== CHLRE_09g393765v5 (LysM domain-containing protein), Chlamydomonas reinhardtii ==

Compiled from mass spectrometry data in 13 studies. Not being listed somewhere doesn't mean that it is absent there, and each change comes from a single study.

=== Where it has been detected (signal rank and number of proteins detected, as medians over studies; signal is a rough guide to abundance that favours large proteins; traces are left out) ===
- cultured cells; rank 670 of 2700 (10 studies, middle half 610 to 820)

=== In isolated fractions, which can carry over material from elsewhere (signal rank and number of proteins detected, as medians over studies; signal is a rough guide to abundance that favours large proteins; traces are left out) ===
- thylakoids, BN-PAGE gel region; rank 230 of 820 (1 study)
- cultured cells, thylakoid membranes; rank 290 of 1300 (1 study)
- cultured cells, thylakoids; rank 520 of 2200 (1 study)